== Caenorhabditis elegans pud-3 (5C820) ==

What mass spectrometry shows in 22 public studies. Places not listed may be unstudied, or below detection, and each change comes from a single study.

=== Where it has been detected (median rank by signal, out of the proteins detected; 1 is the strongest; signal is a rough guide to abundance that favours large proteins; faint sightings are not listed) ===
dauer larva [#25 of 3100 (1 study)]
larva [#120 of 3300 (1 study)]
gonad [#320 of 2500 (1 study)]
L4 larva [#340 of 1700 (1 study)]
whole body [#470 of 3000 (6 studies, 110 to 1300)]
intestine [#700 of 2100 (1 study)]
whole animal [#1000 of 4100 (2 studies, 290 to 1700)]
whole organism [#1400 of 4500 (4 studies, 210 to 2200)]
young adult [#2500 of 5200 (2 studies, 1200 to 3800)]

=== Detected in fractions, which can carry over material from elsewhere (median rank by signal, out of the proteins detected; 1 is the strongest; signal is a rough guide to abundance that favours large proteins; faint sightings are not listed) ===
whole animal, insoluble fraction [#560 of 3900 (1 study)]

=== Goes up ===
adult day 5 vs adult day 1 — single whole adult Caenorhabditis elegans worms — 8.1-fold (n=11)
added Sip1 vs no added chaperone — insoluble fraction of lysate from non-synchronized hsp-17 deletion Caenorhabditis elegans heated at 37 °C — 3.9-fold (n=4)
daf-2(e1370) vs wild type, both at day 15 of adulthood — whole adult C. elegans worms — 6.4-fold (n=4)
Pseudomonas aeruginosa PA14 infection vs E. coli OP50 in wild-type worms — whole adult Caenorhabditis elegans wild-type N2 worms — quantified only in N2 PA14 (n=5)
Pseudomonas aeruginosa PA14 infection vs E. coli OP50 in npr-8 mutant worms — whole adult Caenorhabditis elegans npr-8 mutant worms — 10-fold (n=5)
cisplatin (300 ug/ml, 6 h) vs untreated — 1-day-old adult Caenorhabditis elegans wild-type worms — 3.1-fold (n=4)
cisplatin (300 ug/ml, 6 h) vs untreated, in sek-1 mutants — 1-day-old adult Caenorhabditis elegans sek-1 mutant worms — 2.1-fold (n=4)

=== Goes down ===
adult day 10 vs adult day 5 — single whole adult Caenorhabditis elegans worms — 9-fold (n=10)
lin-52(n771) mutant vs wild type, both mock-treated — whole L1 larvae of Caenorhabditis elegans — 1.9-fold (n=5)
UV-B (60 mJ/cm2, 6 h) vs mock treatment — whole L1 larvae of Caenorhabditis elegans (wild type N2) — 18-fold (n=5)
UV-B (60 mJ/cm2, 6 h) vs mock treatment — whole L1 larvae of Caenorhabditis elegans lin-52(n771) mutants — 59-fold (n=5)
tent-5(tm3504) mutant vs wild type — whole L4 larvae of Caenorhabditis elegans — 3.5-fold (n=8)
L3 larvae (exiting dauer) vs dauer larvae — whole daf-2(e1370) mutant Caenorhabditis elegans larvae — 2.8-fold (n=3)
GCN1 mutant vs wild type, young — polysome fraction of Caenorhabditis elegans — 2.1-fold (n=3)
day 6 vs day 0, wild type — insoluble protein aggregates from Caenorhabditis elegans — 58-fold (n=3)
ufd-3 mutant vs wild type — whole Caenorhabditis elegans worms — 1.5-fold (n=3)
added Sip1 vs no added chaperone — soluble fraction of lysate from non-synchronized hsp-17 deletion Caenorhabditis elegans heated at 37 °C — 2-fold (n=4)
day 5 vs day 1 of adulthood, wild type — whole adult C. elegans worms — 1.8-fold (n=4)
day 15 vs day 1 of adulthood, wild type — whole adult C. elegans worms — 5.6-fold (n=4)
tif-1A RNAi vs control RNAi at adult day 12 — whole adult Caenorhabditis elegans worms fed E. coli HT115 — 3.8-fold (n=5)
adult day 12 vs adult day 2, both control RNAi — whole adult Caenorhabditis elegans worms fed E. coli HT115 — 5.7-fold (n=5)
vhl-1(ok161) mutant vs wild type — young adult Caenorhabditis elegans worms — 21-fold (n=3)

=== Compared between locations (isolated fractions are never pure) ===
gonad vs intestine, single-worm tissue — Caenorhabditis elegans — 2.1-fold higher (n=6)